Title: Chaetomium thermophilum CTHT_0066380 (60S ribosomal protein L12-like protein) [G0SGH8]

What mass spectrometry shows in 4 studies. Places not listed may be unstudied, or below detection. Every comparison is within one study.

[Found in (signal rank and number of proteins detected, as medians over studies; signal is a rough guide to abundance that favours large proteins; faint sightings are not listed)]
  cultured cells — rank 78 of 5000 (1 study)
  mycelium — rank 540 of 3700 (1 study)

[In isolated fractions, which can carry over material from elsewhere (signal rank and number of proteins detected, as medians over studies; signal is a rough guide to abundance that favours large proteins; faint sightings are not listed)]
  cultured cells, high-molecular-weight SEC fractions — rank 70 of 3000 (1 study)

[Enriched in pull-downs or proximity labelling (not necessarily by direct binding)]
  Naa15 pull-down vs untagged wild-type control — IgG-Sepharose TAP pull-outs from mycelium of Chaetomium thermophilum — 2.4x (n=3)